**Cytochrome f (petA), Phaeodactylum tricornutum**

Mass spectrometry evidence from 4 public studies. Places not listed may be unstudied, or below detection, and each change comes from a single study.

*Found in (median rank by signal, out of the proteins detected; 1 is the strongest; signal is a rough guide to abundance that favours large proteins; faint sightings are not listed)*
* cultured cells (Phaeodactylum tricornutum with Rhodophyticola sp.)	rank 92 of 4600 (1 study)
* cultured cells	rank 85 of 3100 (4 studies, 75 to 220)
* cultured cells (Phaeodactylum tricornutum with Marinobacter sp.)	rank 110 of 4300 (1 study)

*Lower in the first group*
* nitrogen starvation (no nitrate) vs nitrogen-rich medium, 7 days — cultured Phaeodactylum tricornutum cells — 3.8-fold (n=3)